Title: Arabidopsis thaliana At1g21350, At1g21350

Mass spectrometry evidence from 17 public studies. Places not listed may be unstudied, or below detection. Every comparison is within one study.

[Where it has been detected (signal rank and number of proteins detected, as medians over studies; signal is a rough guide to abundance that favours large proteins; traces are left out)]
* leaf; no. 1200 of 2900 (4 studies, 420 to 1300)
* seedling; no. 1900 of 5400 (4 studies, 1300 to 2800)
* rosette; no. 1600 of 2500 (1 study)
* whole plant; no. 2500 of 4600 (5 studies, 1600 to 2900)
* leaf epidermis; no. 2400 of 3700 (1 study)

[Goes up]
* bpg2-2 mutant vs wild type — 3-day-old Arabidopsis thaliana seedlings — 5× (n=3)

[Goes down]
* lincomycin vs untreated, in Col-0 — 6-day-old Arabidopsis thaliana Col-0 seedlings — 4.5× (n=3)
* nitrogen starvation vs control with nitrogen, in atg5 knockout — Arabidopsis thaliana plants — 1.6× (n=4)